# FLT1, Uncharacterized protein in Cavia porcellus [H0VNJ4]

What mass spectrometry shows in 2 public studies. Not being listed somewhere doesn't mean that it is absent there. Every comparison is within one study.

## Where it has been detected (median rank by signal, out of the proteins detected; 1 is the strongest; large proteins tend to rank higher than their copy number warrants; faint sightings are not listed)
retina; rank 1200 of 6600 (1 study)
choroid; rank 2400 of 6700 (1 study)
sclera; rank 3000 of 6100 (1 study)

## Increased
left ventricle free wall of guinea pig hearts; aortic constriction plus isoproterenol heart failure vs sham control: 1.7× (n=4)